Schizosaccharomyces pombe Serine/threonine-protein phosphatase T (ppt1)

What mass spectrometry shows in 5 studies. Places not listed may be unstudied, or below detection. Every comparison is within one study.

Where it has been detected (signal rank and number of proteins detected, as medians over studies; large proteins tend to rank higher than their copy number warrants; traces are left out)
- cultured cells [#960 of 2400 (3 studies, 680 to 970)]

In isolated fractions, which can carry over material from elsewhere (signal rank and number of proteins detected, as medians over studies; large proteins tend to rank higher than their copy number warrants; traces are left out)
- cultured cells, culture medium [#580 of 2800 (1 study)]

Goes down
- Schizosaccharomyces pombe whole-cell lysates; phosphate-free medium for 8 h vs before starvation: 1.4×
- Schizosaccharomyces pombe whole-cell lysates; phosphate-free medium for 12 h vs before starvation: 1.5×
- Schizosaccharomyces pombe whole-cell lysates; phosphate-free medium for 24 h vs before starvation: 1.7×